Title: Ccdc102a (Coiled-coil domain-containing protein 102A) in Rattus norvegicus

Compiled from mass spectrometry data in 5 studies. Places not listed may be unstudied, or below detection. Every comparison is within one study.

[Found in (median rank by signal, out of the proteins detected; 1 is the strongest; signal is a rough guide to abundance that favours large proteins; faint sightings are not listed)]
- bone marrow mesenchymal stromal cells [no. 3400 of 7300 (1 study)]
- cardiomyocytes [no. 2700 of 4000 (1 study)]
- glomerulus [no. 3800 of 6200 (1 study)]
- primitive heart tube [no. 4200 of 7100 (1 study)]
- heart primordium [no. 4500 of 7200 (1 study)]

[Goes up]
- Tbx18 transduction vs GFP transduction, in neonatal rat ventricular myocytes in culture: 1.4× (n=5)